Title: me1 – Malic enzyme in Danio rerio [A7MC82]

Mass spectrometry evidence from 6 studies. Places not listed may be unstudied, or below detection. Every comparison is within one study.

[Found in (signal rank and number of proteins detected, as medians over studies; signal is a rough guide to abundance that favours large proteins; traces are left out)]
- liver [#290 of 3000 (2 studies, 220 to 360)]
- ventricle [#710 of 5000 (1 study)]
- atrium [#1100 of 5300 (1 study)]
- sperm [#1200 of 4700 (1 study)]
- gastrointestinal tract [#1100 of 1700 (1 study)]
- larval trunk [#3100 of 5700 (1 study)]